**Proteome of uninfected primary human bronchial epithelial cells (1 to 341 of 5460)**

Normal human bronchial epithelial cells (NHBE) from several donors were grown in culture and rested in growth-factor-free basal medium. They were then treated with PBS vehicle for 6 hours and mock-infected. This is the uninfected, untreated reference in a study of SARS-CoV and SARS-CoV-2 infection and of DZNep, a drug that blocks S-adenosylhomocysteine hydrolase and so broadly inhibits cellular methyltransferases.

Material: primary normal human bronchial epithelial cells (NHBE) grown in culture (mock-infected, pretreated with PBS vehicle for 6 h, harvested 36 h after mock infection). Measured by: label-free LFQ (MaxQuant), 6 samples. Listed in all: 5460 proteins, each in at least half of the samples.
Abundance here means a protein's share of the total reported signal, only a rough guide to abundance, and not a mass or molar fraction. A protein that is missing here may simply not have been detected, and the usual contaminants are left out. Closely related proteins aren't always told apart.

1. Actin, cytoplasmic 2 (ACTG1): 3.2%
2. Keratin, type I cytoskeletal 19 (KRT19): 2.2%
3. Myosin-9 (MYH9): 2.1%
4. Annexin A2 (ANXA2/ANXA2P2): 2%
5. Plectin (PLEC): 1.7%
6. Pyruvate kinase PKM (PKM): 1.5%
7. Filamin-B (FLNB): 1.5%
8. Filamin-A (FLNA): 1.5%
9. Glyceraldehyde-3-phosphate dehydrogenase (GAPDH): 1.4%
10. Neuroblast differentiation-associated protein AHNAK (AHNAK): 1.1%
11. Alpha-actinin-4 (ACTN4): 1.1%
12. Fructose-bisphosphate aldolase A (ALDOA): 0.98%
13. Desmoplakin (DSP): 0.93%
14. Elongation factor 1-alpha 1 (EEF1A1/EEF1A1P5): 0.89%
15. Annexin A1 (ANXA1): 0.82%
16. Protein S100-A9 (S100A9): 0.77%
17. Tubulin alpha-1B chain (TUBA1B): 0.76%
18. Alpha-actinin-1 (ACTN1): 0.74%
19. Fatty acid synthase (FASN): 0.7%
20. 14-3-3 protein sigma (SFN): 0.7%
21. Alpha-enolase (ENO1): 0.69%
22. Phosphoglycerate kinase 1 (PGK1): 0.63%
23. Heat shock protein HSP 90-beta (HSP90AB1): 0.61%
24. L-lactate dehydrogenase A chain (LDHA): 0.6%
25. Involucrin (IVL): 0.59%
26. Heat shock protein beta-1 (HSPB1): 0.59%
27. Heat shock cognate 71 kDa protein (HSPA8): 0.57%
28. Tubulin beta-4B chain (TUBB4B): 0.53%
29. Galectin-1 (LGALS1): 0.53%
30. Prelamin-A/C (LMNA): 0.52%
31. Moesin (MSN): 0.49%
32. Protein S100-A8 (S100A8): 0.49%
33. Serpin B5 (SERPINB5): 0.47%
34. Keratin, type II cytoskeletal 7 (KRT7): 0.47%
35. Elongation factor 2 (EEF2): 0.44%
36. Cystatin-B (CSTB): 0.43%
37. Epiplakin (EPPK1): 0.42%
38. Triosephosphate isomerase (TPI1): 0.41%
39. Protein disulfide-isomerase (P4HB): 0.41%
40. Transgelin-2 (TAGLN2): 0.41%
41. Calreticulin (CALR): 0.4%
42. Tropomyosin alpha-3 chain (TPM3): 0.39%
43. Heat shock protein HSP 90-alpha (HSP90AA1): 0.36%
44. Spectrin alpha chain, non-erythrocytic 1 (SPTAN1): 0.35%
45. Tubulin beta-6 chain (TUBB6): 0.35%
46. Keratin, type I cytoskeletal 18 (KRT18): 0.34%
47. Protein NDRG1 (NDRG1): 0.34%
48. Heterogeneous nuclear ribonucleoprotein A1 (HNRNPA1): 0.34%
49. Phosphoglycerate mutase 1 (PGAM1): 0.34%
50. Vimentin (VIM): 0.33%
51. Clathrin heavy chain 1 (CLTC): 0.33%
52. Protein disulfide-isomerase A3 (PDIA3): 0.33%
53. Cathepsin B (CTSB): 0.31%
54. Transitional endoplasmic reticulum ATPase (VCP): 0.31%
55. Cofilin-1 (CFL1): 0.31%
56. Endoplasmic reticulum chaperone BiP (HSPA5): 0.3%
57. Adenylyl cyclase-associated protein 1 (CAP1): 0.3%
58. Nucleoside diphosphate kinase B (NME2): 0.3%
59. 14-3-3 protein zeta/delta (YWHAZ): 0.3%
60. Endoplasmin (HSP90B1): 0.29%
61. Keratin, type II cytoskeletal 8 (KRT8): 0.28%
62. Peroxiredoxin-1 (PRDX1): 0.28%
63. Heterogeneous nuclear ribonucleoproteins A2/B1 (HNRNPA2B1): 0.27%
64. Transketolase (TKT): 0.27%
65. Spectrin beta chain, non-erythrocytic 1 (SPTBN1): 0.27%
66. Histone H2B type 1-M (H2BC14/H2BC15/H2BC9/…): 0.26%
67. Cytoplasmic dynein 1 heavy chain 1 (DYNC1H1): 0.26%
68. Glutathione S-transferase P (GSTP1): 0.26%
69. Galectin-7 (LGALS7): 0.26%
70. Fascin (FSCN1): 0.25%
71. Protein S100-A2 (S100A2): 0.24%
72. Plastin-3 (PLS3): 0.24%
73. Ras GTPase-activating-like protein IQGAP1 (IQGAP1): 0.23%
74. WD repeat-containing protein 1 (WDR1): 0.22%
75. Eukaryotic translation initiation factor 5A-1 (EIF5A/EIF5AL1): 0.21%
76. Protein AHNAK2 (AHNAK2): 0.21%
77. Glucose-6-phosphate isomerase (GPI): 0.21%
78. Profilin-1 (PFN1): 0.21%
79. Periplakin (PPL): 0.2%
80. Protein S100-A11 (S100A11): 0.2%
81. Thioredoxin (TXN): 0.2%
82. Laminin subunit gamma-2 (LAMC2): 0.19%
83. Neutral alpha-glucosidase AB (GANAB): 0.19%
84. 14-3-3 protein gamma (YWHAG): 0.18%
85. Retinaldehyde dehydrogenase 3 (ALDH1A3): 0.18%
86. Ezrin (EZR): 0.18%
87. Protein S100-A6 (S100A6): 0.18%
88. Talin-1 (TLN1): 0.18%
89. Major vault protein (MVP): 0.18%
90. ERO1-like protein alpha (ERO1A): 0.17%
91. Heat shock 70 kDa protein 1A (HSPA1A/HSPA1B): 0.17%
92. PDZ and LIM domain protein 1 (PDLIM1): 0.17%
93. Peptidyl-prolyl cis-trans isomerase A (PPIA): 0.17%
94. Laminin subunit beta-3 (LAMB3): 0.17%
95. Ubiquitin-like modifier-activating enzyme 1 (UBA1): 0.16%
96. Ubiquitin-ribosomal protein eS31 fusion protein (RPS27A/UBB/UBC): 0.16%
97. Histone H4 (H4C1): 0.16%
98. Gelsolin (GSN): 0.15%
99. Protein S100-A16 (S100A16): 0.15%
100. Zyxin (ZYX): 0.15%
101. Elongation factor 1-gamma (EEF1G): 0.15%
102. Serine/threonine-protein phosphatase 6 regulatory subunit 2 (PPP6R2): 0.15%
103. Calnexin (CANX): 0.15%
104. Myosin light polypeptide 6 (MYL6): 0.15%
105. Vinculin (VCL): 0.15%
106. ATP-citrate synthase (ACLY): 0.15%
107. Junction plakoglobin (JUP): 0.15%
108. Protein disulfide-isomerase A4 (PDIA4): 0.15%
109. Myoferlin (MYOF): 0.14%
110. Envoplakin (EVPL): 0.14%
111. Rho GDP-dissociation inhibitor 1 (ARHGDIA): 0.14%
112. Large ribosomal subunit protein uL3 (RPL3): 0.14%
113. Microtubule-associated protein 4 (MAP4): 0.14%
114. Caldesmon (CALD1): 0.14%
115. Elongation factor 1-delta (EEF1D): 0.13%
116. Integrin beta-4 (ITGB4): 0.13%
117. Tubulin beta chain (TUBB): 0.13%
118. Annexin A5 (ANXA5): 0.13%
119. Zinc finger protein 185 (ZNF185): 0.13%
120. Annexin A3 (ANXA3): 0.13%
121. Fibronectin (FN1): 0.13%
122. Large ribosomal subunit protein eL15 (RPL15): 0.13%
123. Protein S100-A10 (S100A10): 0.13%
124. Translationally-controlled tumor protein (TPT1): 0.12%
125. Heterogeneous nuclear ribonucleoprotein K (HNRNPK): 0.12%
126. SH3 domain-binding glutamic acid-rich-like protein 3 (SH3BGRL3): 0.12%
127. Reticulon-4 (RTN4): 0.12%
128. LIM domain and actin-binding protein 1 (LIMA1): 0.12%
129. Src substrate cortactin (CTTN): 0.12%
130. Small ribosomal subunit protein eS4, X isoform (RPS4X): 0.12%
131. 60 kDa heat shock protein, mitochondrial (HSPD1): 0.12%
132. T-complex protein 1 subunit beta (CCT2): 0.12%
133. ATP synthase F(1) complex subunit beta, mitochondrial (ATP5F1B): 0.12%
134. Small ribosomal subunit protein eS10 (RPS10): 0.12%
135. Eukaryotic translation initiation factor 3 subunit A (EIF3A): 0.12%
136. Leukocyte elastase inhibitor (SERPINB1): 0.12%
137. Glycogen phosphorylase, brain form (PYGB): 0.12%
138. Laminin subunit alpha-3 (LAMA3): 0.12%
139. Plasminogen activator inhibitor 2 (SERPINB2): 0.12%
140. SERPINE1 mRNA-binding protein 1 (SERBP1): 0.11%
141. Small ribosomal subunit protein eS1 (RPS3A): 0.11%
142. 14-3-3 protein epsilon (YWHAE): 0.11%
143. Aspartate aminotransferase, mitochondrial (GOT2): 0.11%
144. Fatty acid-binding protein 5 (FABP5): 0.11%
145. Nucleophosmin (NPM1): 0.11%
146. T-complex protein 1 subunit gamma (CCT3): 0.11%
147. Adenosine 5'-monophosphoramidase HINT1 (HINT1): 0.11%
148. Calmodulin-3 (CALM3/CALM2/CALM1): 0.11%
149. Large ribosomal subunit protein uL18 (RPL5): 0.11%
150. Large ribosomal subunit protein uL16 (RPL10): 0.11%
151. L-lactate dehydrogenase B chain (LDHB): 0.1%
152. Cytoskeleton-associated protein 4 (CKAP4): 0.1%
153. Heterogeneous nuclear ribonucleoprotein M (HNRNPM): 0.1%
154. Tumor-associated calcium signal transducer 2 (TACSTD2): 0.1%
155. Jupiter microtubule associated homolog 1 (JPT1): 0.1%
156. Actin-related protein 3 (ACTR3): 0.099%
157. Importin subunit beta-1 (KPNB1): 0.099%
158. 26S proteasome non-ATPase regulatory subunit 2 (PSMD2): 0.098%
159. Small ribosomal subunit protein uS2 (RPSA): 0.098%
160. Coronin-1C (CORO1C): 0.097%
161. Microtubule-actin cross-linking factor 1, isoforms 1/2/3/4/5 (MACF1): 0.097%
162. Radixin (RDX): 0.097%
163. Serpin H1 (SERPINH1): 0.097%
164. Programmed cell death 6-interacting protein (PDCD6IP): 0.097%
165. LIM and SH3 domain protein 1 (LASP1): 0.096%
166. ATP synthase F(1) complex subunit alpha, mitochondrial (ATP5F1A): 0.095%
167. 182 kDa tankyrase-1-binding protein (TNKS1BP1): 0.095%
168. Malate dehydrogenase, mitochondrial (MDH2): 0.094%
169. Tripartite motif-containing protein 29 (TRIM29): 0.094%
170. Eukaryotic initiation factor 4A-I (EIF4A1): 0.094%
171. Eukaryotic translation initiation factor 4 gamma 1 (EIF4G1): 0.094%
172. Catenin delta-1 (CTNND1): 0.093%
173. 6-phosphogluconate dehydrogenase, decarboxylating (PGD): 0.093%
174. Serine/threonine-protein phosphatase 2A 65 kDa regulatory subunit A alpha isoform (PPP2R1A): 0.092%
175. Histone H2A type 2-C (H2AC20/H2AC18): 0.092%
176. Protein SET (SET): 0.091%
177. Chloride intracellular channel protein 1 (CLIC1): 0.091%
178. Stress-induced-phosphoprotein 1 (STIP1): 0.09%
179. Small ribosomal subunit protein uS13 (RPS18): 0.09%
180. Heterogeneous nuclear ribonucleoprotein H (HNRNPH1): 0.09%
181. Large ribosomal subunit protein uL1 (RPL10A): 0.09%
182. Tropomyosin alpha-4 chain (TPM4): 0.09%
183. Brain acid soluble protein 1 (BASP1): 0.09%
184. Protein S100-A14 (S100A14): 0.09%
185. Polypyrimidine tract-binding protein 1 (PTBP1): 0.089%
186. Sulfide:quinone oxidoreductase, mitochondrial (SQOR): 0.088%
187. Ribosome-binding protein 1 (RRBP1): 0.088%
188. Small ribosomal subunit protein eS17 (RPS17): 0.087%
189. Superoxide dismutase [Cu-Zn] (SOD1): 0.087%
190. Large ribosomal subunit protein uL2 (RPL8): 0.086%
191. Adenosylhomocysteinase (AHCY): 0.086%
192. Phosphatidylethanolamine-binding protein 1 (PEBP1): 0.086%
193. Palladin (PALLD): 0.086%
194. Peroxiredoxin-5, mitochondrial (PRDX5): 0.086%
195. Large ribosomal subunit protein P2 (RPLP2): 0.085%
196. Thymosin beta-10 (TMSB10): 0.085%
197. Heterogeneous nuclear ribonucleoprotein U (HNRNPU): 0.084%
198. Rab GDP dissociation inhibitor beta (GDI2): 0.084%
199. Galectin-3 (LGALS3): 0.084%
200. Dolichyl-diphosphooligosaccharide--protein glycosyltransferase subunit 1 (RPN1): 0.083%
201. Myosin regulatory light chain 12B (MYL12B): 0.083%
202. Actin-related protein 2/3 complex subunit 2 (ARPC2): 0.083%
203. Flavin reductase (NADPH) (BLVRB): 0.083%
204. Caveolin-1 (CAV1): 0.083%
205. T-complex protein 1 subunit theta (CCT8): 0.082%
206. Acetyl-CoA acetyltransferase, cytosolic (ACAT2): 0.082%
207. Small ribosomal subunit protein RACK1 (RACK1): 0.081%
208. PDZ and LIM domain protein 5 (PDLIM5): 0.081%
209. Heterogeneous nuclear ribonucleoprotein A3 (HNRNPA3): 0.081%
210. Peptidyl-prolyl cis-trans isomerase FKBP1A (FKBP1A): 0.081%
211. Annexin A8 (ANXA8): 0.08%
212. Farnesyl pyrophosphate synthase (FDPS): 0.079%
213. Catenin alpha-1 (CTNNA1): 0.078%
214. Protein Niban 2 (NIBAN2): 0.078%
215. BAG family molecular chaperone regulator 3 (BAG3): 0.078%
216. 14-3-3 protein beta/alpha (YWHAB): 0.077%
217. Tight junction protein 1 (TJP1): 0.077%
218. Protein disulfide-isomerase A6 (PDIA6): 0.077%
219. Small ribosomal subunit protein uS11 (RPS14): 0.077%
220. Calpastatin (CAST): 0.077%
221. Small ribosomal subunit protein uS4 (RPS9): 0.076%
222. Septin-9 (SEPTIN9): 0.076%
223. Tubulin beta-3 chain (TUBB3): 0.076%
224. Non-selective voltage-gated ion channel VDAC1 (VDAC1): 0.076%
225. Large ribosomal subunit protein eL6 (RPL6): 0.076%
226. Small ribosomal subunit protein uS7 (RPS5): 0.074%
227. Creatine kinase U-type, mitochondrial (CKMT1A): 0.073%
228. Dystonin (DST): 0.073%
229. Large ribosomal subunit protein uL30 (RPL7): 0.073%
230. Poly(rC)-binding protein 1 (PCBP1): 0.072%
231. Peroxiredoxin-2 (PRDX2): 0.072%
232. T-complex protein 1 subunit zeta (CCT6A): 0.071%
233. Glucose-6-phosphate 1-dehydrogenase (G6PD): 0.071%
234. Drebrin (DBN1): 0.071%
235. Heat shock 70 kDa protein 4 (HSPA4): 0.071%
236. Heterogeneous nuclear ribonucleoprotein L (HNRNPL): 0.07%
237. Bifunctional glutamate/proline--tRNA ligase (EPRS1): 0.07%
238. Aldo-keto reductase family 1 member C1 (AKR1C1): 0.07%
239. Thioredoxin domain-containing protein 17 (TXNDC17): 0.07%
240. Calpain-2 catalytic subunit (CAPN2): 0.069%
241. Large ribosomal subunit protein uL22 (RPL17): 0.069%
242. Polyadenylate-binding protein 1 (PABPC1): 0.069%
243. Cysteine and glycine-rich protein 1 (CSRP1): 0.069%
244. GTP-binding nuclear protein Ran (RAN): 0.069%
245. Staphylococcal nuclease domain-containing protein 1 (SND1): 0.069%
246. Actin-related protein 2 (ACTR2): 0.069%
247. Small ribosomal subunit protein eS12 (RPS12): 0.069%
248. Vesicle-associated membrane protein-associated protein A (VAPA): 0.068%
249. F-actin-capping protein subunit alpha-1 (CAPZA1): 0.068%
250. Kinesin-1 heavy chain (KIF5B): 0.068%
251. Purine nucleoside phosphorylase (PNP): 0.067%
252. Tropomyosin alpha-1 chain (TPM1): 0.067%
253. ATP-dependent RNA helicase DDX3X (DDX3X): 0.067%
254. ADP/ATP translocase 2 (SLC25A5): 0.067%
255. Y-box-binding protein 1 (YBX1): 0.067%
256. Interleukin enhancer-binding factor 3 (ILF3): 0.067%
257. Proliferation-associated protein 2G4 (PA2G4): 0.066%
258. Interleukin-1 receptor antagonist protein (IL1RN): 0.066%
259. Leukotriene A-4 hydrolase (LTA4H): 0.066%
260. Nicotinamide phosphoribosyltransferase (NAMPT): 0.066%
261. High mobility group protein B1 (HMGB1/HMGB1P1): 0.066%
262. Ornithine aminotransferase, mitochondrial (OAT): 0.065%
263. Helicase SRCAP (SRCAP): 0.065%
264. Cytosolic non-specific dipeptidase (CNDP2): 0.065%
265. Large ribosomal subunit protein uL4 (RPL4): 0.065%
266. Proteasome subunit alpha type-1 (PSMA1): 0.064%
267. Unconventional myosin-Ib (MYO1B): 0.064%
268. Perilipin-3 (PLIN3): 0.064%
269. ATP-dependent 6-phosphofructokinase, platelet type (PFKP): 0.062%
270. Plakophilin-1 (PKP1): 0.062%
271. Sarcoplasmic/endoplasmic reticulum calcium ATPase 2 (ATP2A2): 0.062%
272. Chloride intracellular channel protein 4 (CLIC4): 0.062%
273. Calumenin (CALU): 0.062%
274. Splicing factor, proline- and glutamine-rich (SFPQ): 0.062%
275. Large ribosomal subunit protein uL10 (RPLP0/RPLP0P6): 0.062%
276. Glutathione S-transferase omega-1 (GSTO1): 0.061%
277. Puromycin-sensitive aminopeptidase (NPEPPS): 0.061%
278. Heterogeneous nuclear ribonucleoproteins C1/C2 (HNRNPC): 0.061%
279. Vacuolar protein sorting-associated protein 35 (VPS35): 0.061%
280. Vigilin (HDLBP): 0.06%
281. UTP--glucose-1-phosphate uridylyltransferase (UGP2): 0.06%
282. Transaldolase (TALDO1): 0.06%
283. Large ribosomal subunit protein uL11 (RPL12): 0.06%
284. Small ribosomal subunit protein uS10 (RPS20): 0.06%
285. Elongation factor Tu, mitochondrial (TUFM): 0.06%
286. T-complex protein 1 subunit epsilon (CCT5): 0.059%
287. Calpain small subunit 1 (CAPNS1): 0.058%
288. Protein transport protein Sec31A (SEC31A): 0.058%
289. Extended synaptotagmin-1 (ESYT1): 0.058%
290. Large ribosomal subunit protein eL27 (RPL27): 0.058%
291. Vacuolar protein sorting-associated protein 4B (VPS4B): 0.057%
292. X-ray repair cross-complementing protein 6 (XRCC6): 0.057%
293. Specifically androgen-regulated gene protein (SARG): 0.057%
294. F-actin-capping protein subunit beta (CAPZB): 0.057%
295. Destrin (DSTN): 0.056%
296. Glycine--tRNA ligase (GARS1): 0.056%
297. Ribonuclease inhibitor (RNH1): 0.056%
298. EH domain-containing protein 1 (EHD1): 0.056%
299. T-complex protein 1 subunit alpha (TCP1): 0.056%
300. ATP-dependent 6-phosphofructokinase, muscle type (PFKM): 0.056%
301. Large ribosomal subunit protein eL8 (RPL7A): 0.055%
302. Stress-70 protein, mitochondrial (HSPA9): 0.055%
303. NADH-cytochrome b5 reductase 3 (CYB5R3): 0.055%
304. Myristoylated alanine-rich C-kinase substrate (MARCKS): 0.055%
305. Small ribosomal subunit protein uS3 (RPS3): 0.055%
306. Matrin-3 (MATR3): 0.055%
307. Coatomer subunit beta (COPB1): 0.054%
308. Small ribosomal subunit protein eS7 (RPS7): 0.054%
309. Macrophage-capping protein (CAPG): 0.054%
310. Tight junction protein 2 (TJP2): 0.054%
311. Clathrin light chain B (CLTB): 0.054%
312. Ladinin-1 (LAD1): 0.053%
313. X-ray repair cross-complementing protein 5 (XRCC5): 0.053%
314. Actin-related protein 2/3 complex subunit 1B (ARPC1B): 0.053%
315. Thrombospondin-1 (THBS1): 0.052%
316. Peroxiredoxin-6 (PRDX6): 0.052%
317. Parkinson disease protein 7 (PARK7): 0.052%
318. Dynein light chain 1, cytoplasmic (DYNLL1): 0.052%
319. Integrin beta-1 (ITGB1): 0.052%
320. Early endosome antigen 1 (EEA1): 0.052%
321. Integrin alpha-6 (ITGA6): 0.052%
322. Glucosidase 2 subunit beta (PRKCSH): 0.052%
323. Acyl-CoA-binding protein (DBI): 0.052%
324. Large ribosomal subunit protein uL24 (RPL26): 0.051%
325. CD44 antigen (CD44): 0.051%
326. Annexin A4 (ANXA4): 0.051%
327. Lysine--tRNA ligase (KARS1): 0.051%
328. CD59 glycoprotein (CD59): 0.051%
329. 26S proteasome regulatory subunit 6B (PSMC4): 0.051%
330. Small ribosomal subunit protein uS12 (RPS23): 0.05%
331. Non-selective voltage-gated ion channel VDAC2 (VDAC2): 0.05%
332. Alpha-centractin (ACTR1A): 0.05%
333. Protein FAM83H (FAM83H): 0.05%
334. Small ribosomal subunit protein uS5 (RPS2): 0.05%
335. Heterogeneous nuclear ribonucleoprotein Q (SYNCRIP): 0.049%
336. Septin-2 (SEPTIN2): 0.049%
337. Cell division control protein 42 homolog (CDC42): 0.049%
338. Kinectin (KTN1): 0.049%
339. Rho-related GTP-binding protein RhoC (RHOC): 0.049%
340. Hydroxymethylglutaryl-CoA synthase, cytoplasmic (HMGCS1): 0.049%
341. Dynactin subunit 1 (DCTN1): 0.049%

Keratin 19, desmoplakin, involucrin, SFN, SERPINB5 and S100A8/A9 rank high. This marks a basal-to-squamous epithelial phenotype typical of submerged bronchial cultures rather than a ciliated airway epithelium. Values are each protein's share of total signal, not absolute amounts. The study reports four donors for its proteomics, so the six replicates include repeats from the same donors, and donor variation adds to spread.